**Homo sapiens SELENOF Selenoprotein F (entries 1 to 208 of 625)**

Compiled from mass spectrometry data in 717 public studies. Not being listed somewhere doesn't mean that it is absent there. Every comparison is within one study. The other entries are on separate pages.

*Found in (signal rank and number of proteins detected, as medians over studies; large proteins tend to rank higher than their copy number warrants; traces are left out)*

* PSN1 cells; no. 530 of 8900 (1 study)
* circulating osteoprogenitor cells; no. 510 of 2900 (1 study)
* differentiated neural progenitor cells; no. 740 of 5900 (1 study)
* vertebra bone marrow; no. 750 of 5400 (1 study)
* liver endothelial cells; no. 1000 of 8400 (1 study)
* HMy2.C1R cells; no. 1000 of 7700 (1 study)
* blood outgrowth endothelial cells; no. 1100 of 8300 (1 study)
* exocrine pancreas; no. 910 of 5800 (2 studies, 790 to 1000)
* cardiac endothelial cells; no. 1100 of 8400 (1 study)
* lung endothelial cells; no. 1200 of 8500 (1 study)
* brain endothelial cells; no. 1200 of 8500 (1 study)
* kidney endothelial cells; no. 1200 of 8500 (1 study)
* thyroid; no. 600 of 1900 (1 study)
* pelvis bone marrow; no. 1000 of 5500 (1 study)
* jejunal enterocytes; no. 1100 of 6200 (1 study)
* endothelial colony forming cells; no. 1300 of 8300 (1 study)
* lymph node; no. 720 of 2000 (1 study)
* cerebrospinal fluid; no. 580 of 1200 (2 studies, 440 to 710)
* leukemic stem/progenitor cells; no. 1500 of 7800 (1 study)
* intestinal organoid monolayers (Homo sapiens with microbial community); no. 1400 of 6300 (1 study)
* A431 cells; no. 1500 of 7900 (3 studies, 1400 to 3400)
* adrenal medulla; no. 860 of 2400 (1 study)
* AMO-1 cells; no. 1300 of 5300 (1 study)
* aortic endothelial cells; no. 1400 of 6100 (2 studies, 1100 to 1800)
* HPAC cells; no. 1400 of 6100 (1 study)
* teratoma; no. 1100 of 3400 (1 study)
* Mast97 cells; no. 1800 of 8700 (1 study)
* iPSC-derived midbrain dopaminergic neurons; no. 1600 of 6800 (2 studies, 920 to 2200)
* tumor-associated macrophages; no. 1300 of 4700 (2 studies, 1000 to 1600)
* pancreatic islets; no. 1500 of 5800 (2 studies, 860 to 2100)
* cholangiocytes; no. 1700 of 7500 (1 study)
* lung microvascular endothelial cells; no. 1300 of 4600 (1 study)
* HGEK-16 gingival keratinocytes; no. 1100 of 3100 (1 study)
* induced hepatocytes; no. 1500 of 5900 (1 study)
* RC-K8 cells; no. 1800 of 7800 (1 study)
* bronchial epithelial cells; no. 1200 of 3700 (1 study)
* skin fibroblasts; no. 1500 of 5700 (3 studies, 910 to 1600)
* macrophages; no. 1300 of 3900 (1 study)
* jejunal mucosa; no. 1700 of 6400 (1 study)
* retinal pigment epithelium; no. 1800 of 7100 (1 study)
* umbilical vein endothelial cells; no. 1600 of 5900 (3 studies, 1600 to 3600)
* MEG-01 cells; no. 1800 of 7300 (2 studies, 1700 to 1900)
* granulosa cells; no. 1400 of 4000 (4 studies, 980 to 1900)
* iPSC-derived astrocytes; no. 1800 of 6800 (4 studies, 1400 to 3700)
* prostate; no. 1500 of 4700 (2 studies, 1400 to 1500)
* HGEK-16 gingival keratinocytes (Homo sapiens with Aggregatibacter actinomycetemcomitans); no. 1300 of 3300 (1 study)
* mobilized peripheral blood CD34+ cells; no. 2000 of 8300 (1 study)
* H441 cells; no. 1900 of 7600 (3 studies, 1600 to 2000)
* hepatic stellate cells; no. 1800 of 6400 (1 study)
* MAST109 cells; no. 2100 of 8700 (1 study)
* HGEK-16 gingival keratinocytes (Homo sapiens with Aggregatibacter aphrophilus with Aggregatibacter actinomycetemcomitans); no. 1300 of 3300 (1 study)
* Flp-In 293 cells; no. 1900 of 7700 (1 study)
* acute myeloid leukemia cells; no. 1500 of 4300 (1 study)
* monocyte-derived macrophages; no. 1600 of 5000 (8 studies, middle half 1300 to 1900)
* placenta; no. 1000 of 2100 (2 studies, 960 to 1100)
* HAP1 cells; no. 2000 of 7600 (5 studies, 1600 to 4900)
* placental villi (Homo sapiens with Zika virus); no. 1300 of 3200 (1 study)
* placental villi; no. 1300 of 3200 (1 study)
* HGEK-16 gingival keratinocytes (Homo sapiens with Aggregatibacter aphrophilus); no. 1300 of 3300 (1 study)
* mitral valve; no. 1300 of 3000 (1 study)
* HCA2 fibroblasts; no. 1000 of 2000 (1 study)
* microglia; no. 2000 of 7200 (1 study)
* KMS-34 cells; no. 1600 of 4700 (1 study)
* BEAS-2B cells; no. 1200 of 2500 (1 study)
* KCNR cells; no. 2200 of 8700 (1 study)
* skin tumor; no. 1900 of 6500 (1 study)
* iPSC-derived cardiomyocytes; no. 1900 of 6400 (4 studies, 1400 to 2800)
* skin organoid epidermis; no. 2000 of 7100 (1 study)
* 2-cell embryo; no. 1900 of 6100 (1 study)
* astrocytes (Homo sapiens with Severe acute respiratory syndrome coronavirus 2); no. 1800 of 5600 (1 study)
* hepatocyte-like cells; no. 1400 of 3300 (1 study)
* diffuse intrinsic pontine glioma cells; no. 1400 of 3300 (1 study)
* peripheral blood leukemia cells; no. 1900 of 5600 (3 studies, 1700 to 2000)
* mural thrombus; no. 1000 of 1700 (1 study)
* BeWo b30 cells; no. 1600 of 4000 (1 study)
* RPMI-8226 cells; no. 1900 of 6200 (2 studies, 1400 to 2500)
* astrocytes (Homo sapiens with Human immunodeficiency virus 1 with Severe acute respiratory syndrome coronavirus 2); no. 1900 of 5600 (1 study)
* ReN-derived astrocytes; no. 1200 of 2300 (1 study)
* foreskin fibroblasts; no. 2100 of 7200 (1 study)
* peripheral blood AML blasts; no. 1900 of 5500 (1 study)
* BT-20 cells; no. 1600 of 4000 (1 study)
* monocyte-derived mature dendritic cells (Homo sapiens with Human alphaherpesvirus 1); no. 1600 of 3900 (1 study)
* dental pulp stem cells; no. 1700 of 4400 (1 study)
* hepatic progenitor cells; no. 1500 of 3400 (1 study)
* SaOS-2 cells; no. 1900 of 5400 (2 studies, 1600 to 2100)
* alveolar type 2 epithelial cells; no. 1300 of 2600 (1 study)
* rectal cancer; no. 1600 of 4000 (1 study)
* pancreatic tumor; no. 2300 of 8200 (2 studies, 2100 to 2600)
* HEK293T cells (Homo sapiens with Severe acute respiratory syndrome coronavirus 2); no. 1900 of 5200 (1 study)
* craniopharyngioma; no. 1900 of 5300 (1 study)
* glioblastoma primary cells; no. 1500 of 3200 (1 study)
* breast cell lines; no. 1300 of 2300 (1 study)
* monocyte-derived mature dendritic cells; no. 1600 of 3900 (1 study)
* bone marrow plasma cells; no. 1800 of 4900 (2 studies, 1200 to 2500)
* monocyte-derived mature dendritic cells (Homo sapiens with Human alphaherpesvirus 2); no. 1600 of 3900 (1 study)
* cytotrophoblast progenitor cells; no. 1400 of 2900 (1 study)
* iPSC-derived midbrain progenitor cells; no. 2100 of 6700 (1 study)
* HCT-15 cells; no. 2000 of 5900 (2 studies, 1800 to 2200)
* T cells; no. 1400 of 3000 (3 studies, 920 to 2300)
* hepatocytes; no. 1700 of 4100 (7 studies, 1500 to 2300)
* MM.1S cells; no. 2000 of 5900 (7 studies, 1400 to 2700)
* pancreatic duct-like organoids; no. 1900 of 5200 (2 studies, 1400 to 2500)
* N/TERT-1 keratinocytes; no. 2200 of 6900 (1 study)
* anterior lens capsule; no. 2000 of 5500 (1 study)
* sputum; no. 1400 of 2600 (1 study)
* mature monocyte-derived dendritic cells; no. 1700 of 3800 (1 study)
* jejunal enteroids; no. 2200 of 6700 (1 study)
* dermal fibroblasts; no. 2000 of 5700 (5 studies, 1300 to 3400)
* BE(2)-C cells; no. 2300 of 7400 (1 study)
* germinal vesicle oocytes; no. 2100 of 6000 (1 study)
* coronary artery endothelial cells; no. 1700 of 3900 (4 studies, 880 to 3000)
* CuFi-5 cells; no. 1700 of 3700 (1 study)
* brain organoids (Homo sapiens with Oropouche virus); no. 2000 of 5200 (1 study)
* OPM-2 cells; no. 2500 of 8100 (1 study)
* HCC1937 cells; no. 1700 of 4100 (1 study)
* mature monocyte-derived dendritic cells (Homo sapiens with human herpesvirus 1); no. 1700 of 3800 (1 study)
* CD4+ T cells; no. 2400 of 7700 (2 studies, 2000 to 2800)
* iris; no. 1400 of 2800 (1 study)
* HK-2 cells; no. 1900 of 4600 (2 studies, 1300 to 2500)
* luminal progenitor cells; no. 2100 of 5800 (1 study)
* U1 cells (Homo sapiens with Human immunodeficiency virus 1); no. 2200 of 6400 (1 study)
* aortic smooth muscle cells; no. 2000 of 5300 (1 study)
* peripheral blood leukocytes; no. 1800 of 4100 (1 study)
* astrocytes; no. 2100 of 5600 (1 study)
* iPSC-derived neurons; no. 2300 of 6800 (4 studies, 1800 to 4300)
* neural progenitor cells; no. 2100 of 5700 (5 studies, 960 to 3500)
* iPSC-derived astrocytes (Homo sapiens with JC polyomavirus); no. 2500 of 7600 (1 study)
* JJN-3 cells; no. 2600 of 8400 (1 study)
* HMC3 cells; no. 2600 of 8100 (2 studies, 1800 to 3400)
* left ventricle; no. 2300 of 6200 (3 studies, 2200 to 3800)
* MelJuSo cells; no. 2400 of 6700 (1 study)
* anus; no. 1500 of 2600 (1 study)
* HUVEC; no. 2500 of 7500 (4 studies, 1200 to 3000)
* ChiPS4 cells; no. 1800 of 3900 (1 study)
* liver sinusoidal endothelial cells; no. 2400 of 6800 (1 study)
* colorectal adenoma; no. 2100 of 5200 (2 studies, 1900 to 2300)
* high-grade glioma; no. 2000 of 4600 (1 study)
* LP-1 cells; no. 2700 of 8100 (1 study)
* mature monocyte-derived dendritic cells (Homo sapiens with human herpesvirus 2); no. 1800 of 3800 (1 study)
* head and neck squamous cell carcinoma tumor; no. 2800 of 9200 (1 study)
* bone marrow mesenchymal progenitor cells; no. 1700 of 3500 (1 study)
* intestinal epithelial cell monolayers; no. 2200 of 5500 (1 study)
* tear fluid; no. 1600 of 2700 (4 studies, 890 to 2100)
* embryoid bodies; no. 2600 of 7200 (1 study)
* cerebral organoids; no. 2200 of 5400 (7 studies, 1200 to 3600)
* AsPC-1 cells; no. 2500 of 6700 (1 study)
* hTERT RPE-1 cells; no. 2600 of 7100 (3 studies, 1800 to 4300)
* memory T cells; no. 2300 of 5500 (1 study)
* kidney organoids; no. 1900 of 3800 (2 studies, 1500 to 2300)
* KURAMOCHI cells; no. 2200 of 5100 (1 study)
* colon mucosa; no. 2000 of 4200 (3 studies, 1700 to 2400)
* SNU-387 cells; no. 2400 of 6300 (2 studies, 2400 to 2500)
* medulloblastoma tumor; no. 2800 of 8300 (1 study)
* T-REx-293 cells; no. 2900 of 8900 (1 study)
* lung; no. 2100 of 4700 (5 studies, 630 to 2900)
* cortical neurons; no. 1400 of 2200 (1 study)
* lentoid bodies; no. 2900 of 8700 (1 study)
* lymphoma cell lines; no. 3000 of 9100 (1 study)
* pelvis; no. 2300 of 5400 (1 study)
* platelets; no. 1900 of 3800 (2 studies, 1600 to 2200)
* blood platelets; no. 1900 of 3700 (2 studies, 1600 to 2100)
* breast tumor; no. 2000 of 4100 (3 studies, 1900 to 2400)
* iPSC-derived macrophages; no. 2300 of 5300 (3 studies, 1600 to 2500)
* DKFZ-BT66 cells; no. 2400 of 5700 (1 study)
* NCI-H660 cells; no. 3000 of 9500 (1 study)
* THP-1 macrophages; no. 2200 of 4800 (7 studies, 1700 to 4200)
* Ewing sarcoma xenograft tumors (Homo sapiens with Mus musculus); no. 2400 of 5600 (1 study)
* NB4 cells; no. 2000 of 3800 (1 study)
* oral squamous cell carcinoma; no. 2100 of 4600 (1 study)
* induced pluripotent stem cells; no. 2800 of 7700 (15 studies, middle half 2400 to 4500)
* 451Lu cells; no. 2000 of 4000 (1 study)
* monocytes; no. 1700 of 3000 (3 studies, 1300 to 1800)
* brain microvascular endothelial cells; no. 2200 of 4900 (5 studies, 2000 to 2500)
* endothelial cells; no. 2100 of 4300 (1 study)
* sperm; no. 2200 of 5000 (3 studies, 1400 to 4500)
* SW1990 cells; no. 2700 of 7000 (1 study)
* tonsil; no. 1900 of 3600 (2 studies, 900 to 2900)
* CD34+ bone marrow cells; no. 2000 of 4100 (1 study)
* SK-N-SH cells; no. 1800 of 3300 (1 study)
* prostate cancer cells; no. 2900 of 8400 (2 studies, 1900 to 3900)
* coronary artery smooth muscle cells; no. 1900 of 3600 (2 studies, 1800 to 2100)
* medulloblastoma; no. 2800 of 7700 (2 studies, 2700 to 2900)
* HBLAK cells; no. 1600 of 2400 (1 study)
* Calu-3 cells (Homo sapiens with Severe acute respiratory syndrome coronavirus 2); no. 2800 of 7400 (3 studies, 1900 to 3100)
* MV4-11 cells; no. 2600 of 6300 (6 studies, 1800 to 3800)
* intestine; no. 1500 of 2200 (1 study)
* cartilage chondrocytes; no. 1800 of 3100 (1 study)
* iPSC-derived neural cells; no. 2900 of 8300 (1 study)
* lung adenocarcinoma cells; no. 2700 of 7100 (2 studies, 1800 to 3700)
* differentiated neurons; no. 1800 of 3200 (1 study)
* SK-N-BE(2) cells; no. 2800 of 7600 (1 study)
* skull bone marrow; no. 2200 of 4300 (1 study)
* colorectal tumor; no. 2300 of 5100 (4 studies, 1600 to 3300)
* OCI-AML3 cells; no. 2200 of 4300 (3 studies, 1700 to 3700)
* SK-N-BE(2)-C cells; no. 2300 of 4700 (1 study)
* Calu-3 cells; no. 2800 of 7400 (2 studies, 2800 to 2900)
* breast; no. 2700 of 6600 (2 studies, 2400 to 3000)
* Ramos cells; no. 2700 of 6600 (3 studies, 2200 to 2900)
* HEK293T cells; no. 2500 of 5800 (22 studies, middle half 2300 to 3100)
* patient-derived glioblastoma cells; no. 2100 of 4100 (1 study)
* iPSC-derived endothelial cells; no. 2700 of 6700 (1 study)
* mammary epithelial and breast cancer cell lines; no. 2200 of 4300 (1 study)
* Hep3B2.1-7 cells; no. 2700 of 6600 (1 study)
* SK-N-SH cells (Homo sapiens with Japanese encephalitis virus); no. 1900 of 3200 (1 study)
* SK-N-SH cells (Homo sapiens with West Nile virus); no. 1900 of 3200 (1 study)
* monocytes (Homo sapiens with Zika virus); no. 1800 of 2800 (1 study)
* U2OS cells; no. 2800 of 7100 (8 studies, middle half 2200 to 4300)
* IMR-90 cells; no. 2900 of 7500 (1 study)